# Homo sapiens RPS14 Small ribosomal subunit protein uS11 [P62263] (entries 1 to 252 of 1260)

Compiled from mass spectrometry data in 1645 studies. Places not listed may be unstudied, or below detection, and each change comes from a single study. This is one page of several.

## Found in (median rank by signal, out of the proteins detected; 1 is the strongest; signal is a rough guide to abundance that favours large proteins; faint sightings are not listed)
Flp-In T-REx 293 cells: #13 of 8300 (1 study)
melanoma tumor: #15 of 2700 (1 study)
HEK293A cells: #24 of 4400 (1 study)
telencephalic organoids: #28 of 5900 (1 study)
LPS141 cells: #44 of 6600 (1 study)
HMEC-1 cells: #36 of 3300 (1 study)
JHOC-5 cells: #53 of 6900 (2 studies, 40 to 66)
H1299 cells: #60 of 7300 (3 studies, 41 to 69)
IMR-90 cells: #61 of 7500 (1 study)
SK-MEL-2 cells: #59 of 6600 (1 study)
HEL cells: #54 of 5500 (1 study)
ES-2 cells: #51 of 4800 (1 study)
cholangiocytes: #65 of 7500 (1 study)
iPSC-derived cardiomyocyte differentiation culture: #52 of 4400 (1 study)
SK-N-BE(2)-C cells: #55 of 4700 (1 study)
SK-MEL-147 cells: #72 of 8000 (1 study)
neural stem cells: #76 of 8400 (2 studies, 75 to 76)
BLM cells: #76 of 7700 (1 study)
trophectoderm-like cells: #83 of 8600 (1 study)
IGROV1 cells: #66 of 5200 (1 study)
A431 cells: #75 of 6200 (4 studies, 32 to 370)
rectal cancer: #62 of 4000 (1 study)
colorectal adenoma: #72 of 5200 (2 studies, 49 to 94)
NIH:OVCAR-3 cells: #71 of 4900 (1 study)
microglia: #86 of 7200 (1 study)
HMy2.C1R cells: #89 of 7700 (1 study)
endothelial colony forming cells: #94 of 8300 (1 study)
iPSC-derived dopaminergic neurons: #97 of 8800 (1 study)
NCI-H660 cells: #100 of 9500 (1 study)
intermediate monocytes: #68 of 4100 (1 study)
OVSAHO cells: #75 of 5000 (1 study)
HMC3 cells: #96 of 8100 (2 studies, 43 to 150)
QBI-293 cells: #93 of 7000 (1 study)
neural progenitor cells: #92 of 6500 (4 studies, 51 to 280)
AC16 cells: #94 of 6500 (2 studies, 76 to 110)
MV4-11 cells: #95 of 6300 (6 studies, 9 to 320)
Purkinje cells: #70 of 3400 (1 study)
A375R cells: #91 of 5600 (1 study)
LX-2 cells: #100 of 7300 (2 studies, 94 to 120)
PSN1 cells: #120 of 8900 (1 study)
brain endothelial cells: #110 of 8500 (1 study)
MEG-01 cells: #110 of 7300 (2 studies, 53 to 160)
H460 cells: #87 of 4800 (2 studies, 82 to 92)
neurons: #96 of 5800 (1 study)
HEK293 Flp-In cells: #120 of 8400 (1 study)
HT-1080 cells: #91 of 5000 (5 studies, 37 to 240)
double-positive cells: #98 of 5800 (1 study)
aortic smooth muscle cells: #94 of 5300 (1 study)
lung adenocarcinoma cells: #99 of 5600 (3 studies, 68 to 180)
CaOV3 cells: #94 of 5000 (1 study)
MD55A3 cells: #120 of 7700 (1 study)
DU145 cells: #110 of 6200 (2 studies, 100 to 110)
EA.hy926 cells: #120 of 7900 (2 studies, 100 to 140)
KURAMOCHI cells: #98 of 5100 (1 study)
A549-ACE2 cells (Homo sapiens with Severe acute respiratory syndrome-related coronavirus): #100 of 5700 (1 study)
kidney endothelial cells: #130 of 8500 (1 study)
T-REx-293 cells: #120 of 7100 (2 studies, 47 to 190)
NCI-H23 cells: #100 of 5400 (2 studies)
lymphoma cell lines: #140 of 9100 (1 study)
melanoma: #120 of 7300 (3 studies, 70 to 780)
lung endothelial cells: #130 of 8500 (1 study)
blastocyst: #110 of 5800 (1 study)
Huh7 xenograft tumor (Homo sapiens with Mus musculus): #99 of 4400 (1 study)
HCC1937 cells: #96 of 4100 (1 study)
leukemic stem/progenitor cells: #130 of 7800 (1 study)
OPM-2 cells: #140 of 8100 (1 study)
H441 cells: #130 of 7600 (3 studies, 60 to 410)
HD-MB03 cells: #100 of 4300 (2 studies, 85 to 120)
epidermis of skin equivalent: #95 of 3700 (1 study)
mobilized peripheral blood CD34+ cells: #140 of 8300 (1 study)
OCI-AML3 cells: #100 of 4300 (3 studies, 81 to 360)
gingival fibroblasts (Homo sapiens with Human alphaherpesvirus 1): #110 of 5200 (1 study)
hCMEC/D3 cells: #120 of 5500 (2 studies, 64 to 170)
ERα-CALUX cells: #110 of 4700 (1 study)
neuroepithelial stem cells: #91 of 3200 (1 study)
LP-1 cells: #150 of 8100 (1 study)
NCI-H2030 cells: #120 of 5600 (2 studies, 43 to 200)
blood outgrowth endothelial cells: #150 of 8300 (1 study)
infected red blood cells (Plasmodium falciparum with Homo sapiens): #72 of 1900 (1 study)
imBMEP-A cells: #98 of 3500 (1 study)
HK-2 cells: #110 of 4600 (2 studies, 61 to 170)
amniotic fluid cells: #88 of 2700 (1 study)
duodenum: #62 of 1300 (2 studies, 44 to 80)
cardiac endothelial cells: #160 of 8400 (1 study)
1321N1 cells: #180 of 11000 (1 study)
K562 cells: #130 of 5900 (24 studies, middle half 84 to 560)
liver endothelial cells: #160 of 8400 (1 study)
LUHMES cells: #120 of 4700 (2 studies, 65 to 180)
HFF-1 cells (Homo sapiens with Monkeypox virus): #97 of 3000 (1 study)
intrahepatic cholangiocarcinoma cell lines: #91 of 2700 (1 study)
H1975 cells: #98 of 3000 (1 study)
CD4+ CAR-T cells: #130 of 5100 (1 study)
RCC4 cells: #140 of 6300 (1 study)
skin organoid epidermis: #150 of 7100 (1 study)
Huh7 cells (Homo sapiens with Dengue virus): #78 of 1800 (1 study)
LS180 cells: #190 of 11000 (1 study)
H1944 cells: #96 of 2700 (1 study)
embryo: #65 of 1200 (1 study)
colon cancer cells: #150 of 6100 (1 study)
limbal epithelial stem cells: #120 of 4100 (1 study)
A1847 cells: #130 of 4400 (1 study)
hematopoietic stem cells: #110 of 3500 (1 study)
induced pluripotent stem cells: #160 of 7000 (20 studies, middle half 110 to 310)
ChiPS4 cells: #120 of 3900 (1 study)
A2780 cells: #150 of 6100 (4 studies, 51 to 350)
glioma stem cells: #170 of 7000 (3 studies, 63 to 230)
SK-N-BE(2) cells: #160 of 6600 (2 studies, 25 to 300)
BT40 cells: #140 of 4600 (1 study)
B-ALL cells: #86 of 1800 (1 study)
iPSC-derived neurons: #170 of 6800 (6 studies, 22 to 510)
HepG2 cells: #160 of 5800 (21 studies, middle half 71 to 310)
exocrine pancreas: #160 of 5800 (2 studies, 120 to 200)
Burkitt lymphoma tumor: #150 of 4900 (1 study)
KGN cells: #130 of 4100 (3 studies, 110 to 380)
liver metastasis: #180 of 7000 (1 study)
LS174T cells: #150 of 4700 (2 studies, 54 to 240)
HT-29 cells: #180 of 7100 (6 studies, 120 to 1700)
EGI-1 cells: #160 of 5800 (1 study)
Huh7 cells (Homo sapiens with Zika virus): #93 of 1800 (1 study)
T cells: #130 of 3700 (7 studies, 50 to 400)
SKOV3-IP1 cells: #170 of 6300 (1 study)
HEK293 cells: #160 of 5400 (53 studies, middle half 120 to 210)
CD8+ CAR-T cells: #180 of 6400 (1 study)
MDA-MB-415 cells: #140 of 4000 (1 study)
pheochromocytoma cells: #130 of 3600 (1 study)
HAP1 cells: #190 of 7000 (12 studies, middle half 91 to 680)
trophectoderm stem cells: #120 of 3000 (1 study)
adrenal gland: #180 of 6300 (3 studies, 130 to 830)
CuFi-5 cells: #140 of 3700 (1 study)
differentiated neurons: #130 of 3200 (1 study)
SK-MEL-28 cells: #190 of 7000 (2 studies, 160 to 220)
Huh7 cells: #190 of 6500 (14 studies, middle half 68 to 460)
AML cells: #180 of 5800 (4 studies, 71 to 2300)
medulloblastoma tumor: #210 of 8300 (1 study)
MUTZ-3 cells: #150 of 4200 (1 study)
NCI-H1975 cells: #170 of 5500 (2 studies, 88 to 260)
SK-BR-3 cells: #180 of 5600 (3 studies, 150 to 2000)
oral squamous cell carcinoma: #160 of 4600 (1 study)
HUVEC-CS cells: #180 of 5900 (1 study)
Flp-In 293 cells: #210 of 7700 (1 study)
NT2-D1 cells: #160 of 4800 (1 study)
OVCAR-3 cells: #200 of 7300 (3 studies, 110 to 490)
NCI-H1650 cells: #140 of 3300 (1 study)
bone marrow: #150 of 3800 (2 studies, 130 to 170)
olfactory neuroepithelial cells: #130 of 2900 (1 study)
A549-ACE2 cells (Homo sapiens with Severe acute respiratory syndrome coronavirus 2): #180 of 5700 (3 studies, 110 to 1900)
SNU-387 cells: #200 of 6300 (2 studies, 52 to 340)
SW480 cells: #200 of 6500 (9 studies, middle half 170 to 360)
MelJuSo cells: #180 of 5000 (2 studies)
gingival epithelial cells: #86 of 1100 (1 study)
maternal-fetal contact region: #89 of 1200 (1 study)
A375 cells: #190 of 5600 (16 studies, middle half 120 to 200)
PC-3 and PC-3M cells: #130 of 2600 (1 study)
colon goblet cells: #210 of 6800 (1 study)
hTERT-BJ-5ta fibroblasts: #120 of 2300 (1 study)
naive B cells: #150 of 3300 (2 studies, 110 to 190)
OCI-AML2 cells: #190 of 5200 (2 studies, 75 to 300)
SU.86.86 cells: #230 of 7900 (1 study)
HBEC3-KT cells: #180 of 4600 (1 study)
exocrine pancreas parenchyma: #130 of 2500 (1 study)
OCI cells: #140 of 2900 (1 study)
MNT-1 cells: #200 of 5800 (2 studies, 140 to 270)
enteroids: #220 of 6300 (1 study)
A549-ACE2 cells: #200 of 5700 (3 studies, 120 to 1800)
SCC-25 cells: #160 of 3300 (1 study)
HFE145 cells: #130 of 2400 (1 study)
umbilical vein endothelial cells: #180 of 4100 (6 studies, 74 to 270)
RKO cells: #200 of 5200 (9 studies, middle half 190 to 230)
MCF10A cells: #160 of 3400 (11 studies, middle half 160 to 230)
brain microvascular endothelial cells: #200 of 4900 (5 studies, 57 to 220)
mesenchymal stem cells: #200 of 4800 (4 studies, 54 to 310)
bronchial epithelial cells (Homo sapiens with Severe acute respiratory syndrome coronavirus 2): #210 of 5400 (1 study)
C3A cells: #170 of 3400 (1 study)
KYSE-270 cells: #260 of 8300 (1 study)
brainstem organoids: #160 of 3000 (1 study)
metastatic pancreatic ductal adenocarcinoma tumor: #240 of 7000 (1 study)
tumor-associated macrophages: #200 of 4700 (2 studies, 120 to 280)
bronchial epithelial cells (Homo sapiens with Severe acute respiratory syndrome-related coronavirus): #220 of 5400 (1 study)
Ramos cells: #200 of 4500 (5 studies, 170 to 460)
HEK293T cells: #200 of 4700 (50 studies, middle half 81 to 360)
Jurkat cells: #210 of 5000 (20 studies, middle half 80 to 260)
LNCaP cells: #210 of 5000 (8 studies, middle half 170 to 280)
CD4+ T cells: #210 of 5200 (4 studies, 68 to 540)
HFF-1 cells: #200 of 4700 (4 studies, 84 to 240)
pancreas: #180 of 3600 (6 studies, 56 to 280)
tumor pericytes: #220 of 5600 (1 study)
RD cells: #260 of 7700 (2 studies, 61 to 460)
gastric cancer cell lines: #260 of 7500 (1 study)
HepAD38 cells: #200 of 4400 (1 study)
liver sinusoidal endothelial cells: #250 of 6800 (1 study)
THP-1 cells (Homo sapiens with Semliki Forest virus): #210 of 4900 (1 study)
H4 cells: #220 of 5100 (1 study)
HUVEC: #240 of 6000 (7 studies, 120 to 800)
testicular peritubular cells: #160 of 2600 (2 studies, 110 to 200)
embryonic stem cells: #260 of 7100 (6 studies, 54 to 1800)
CD34+ hematopoietic stem/progenitor cells: #260 of 7000 (1 study)
iPSC-derived astrocytes: #260 of 6800 (4 studies, 160 to 1800)
bone marrow reticulocytes: #130 of 1700 (1 study)
astrocytes: #200 of 4000 (3 studies, 150 to 570)
head and neck squamous cell carcinoma tumor: #300 of 9200 (1 study)
MOLT-16 cells: #180 of 3400 (1 study)
HSC-6 cells: #180 of 3200 (1 study)
prostate cancer organoids: #260 of 7100 (1 study)
hepatic stellate cells: #250 of 6400 (1 study)
A549 cells (Homo sapiens with Influenza A virus): #270 of 7100 (4 studies, 54 to 650)
ovarian tumor: #270 of 7300 (3 studies, 210 to 820)
MOLM-13 cells: #220 of 4800 (4 studies, 26 to 830)
H226 cells: #180 of 3100 (1 study)
LN-18 cells: #150 of 2300 (1 study)
SUP-T1 cells: #170 of 2700 (2 studies, 38 to 290)
22Rv1 cells: #230 of 5100 (9 studies, middle half 180 to 350)
HPNE cells: #230 of 4900 (1 study)
HCT116 cells: #230 of 5100 (34 studies, middle half 170 to 460)
PNT1A cells: #240 of 5300 (1 study)
NT2 cells: #250 of 6100 (2 studies, 140 to 360)
H292 cells: #130 of 1700 (1 study)
HEK293T cells (Homo sapiens with Human immunodeficiency virus 2): #93 of 820 (1 study)
JSQ-3 cells: #190 of 3300 (1 study)
WM239A cells: #280 of 7200 (1 study)
BE(2)-C cells: #240 of 5400 (2 studies, 130 to 360)
A549 cells (Homo sapiens with Influenza B virus): #240 of 5300 (1 study)
brain organoids (Homo sapiens with Oropouche virus): #240 of 5200 (1 study)
LGG275 astrocytoma cells: #240 of 5300 (1 study)
iPSC-derived cardiac cells: #280 of 6800 (1 study)
RPMI-8226 cells: #230 of 4900 (3 studies, 220 to 900)
coronary artery endothelial cells: #210 of 3900 (4 studies, 130 to 370)
iPSC-derived midbrain progenitor cells: #280 of 6700 (1 study)
MKN cells: #160 of 2200 (1 study)
AML blasts: #260 of 5800 (2 studies, 140 to 370)
SK-HEP-1 cells: #200 of 3600 (1 study)
HL-60 cells: #230 of 4600 (6 studies, 15 to 1600)
MM.1S cells: #260 of 5600 (8 studies, middle half 180 to 510)
SK-OV-3 cells: #200 of 3400 (6 studies, 84 to 560)
SUM159PT cells: #260 of 5600 (6 studies, 20 to 1700)
pancreatic cancer cells: #270 of 6300 (3 studies, 130 to 290)
H4 neuroglioma cells: #200 of 3500 (1 study)
frontal lobe: #190 of 3000 (1 study)
KCNR cells: #330 of 8700 (1 study)
THP-1 cells: #230 of 4400 (20 studies, middle half 180 to 340)
KM12C cells: #290 of 6800 (1 study)
cytotrophoblast progenitor cells: #190 of 2900 (1 study)
CD8+ T cell clones: #190 of 2800 (1 study)
Panc-1 cells: #260 of 5300 (9 studies, middle half 150 to 520)
skin fibroblasts: #220 of 3900 (10 studies, middle half 130 to 420)
HFF-1 cells (Homo sapiens with Human betaherpesvirus 5): #260 of 5100 (1 study)
OCI-AML5 cells: #280 of 5900 (1 study)
bronchial epithelial cells: #220 of 3700 (3 studies, 150 to 290)
ML-2 cells: #280 of 5800 (1 study)
DLD-1 cells: #220 of 3800 (9 studies, middle half 200 to 290)
iPSC-derived midbrain dopaminergic neurons: #300 of 6800 (2 studies, 220 to 380)
HGEK-16 gingival keratinocytes: #200 of 3100 (1 study)
hESC-derived organoids: #310 of 7200 (1 study)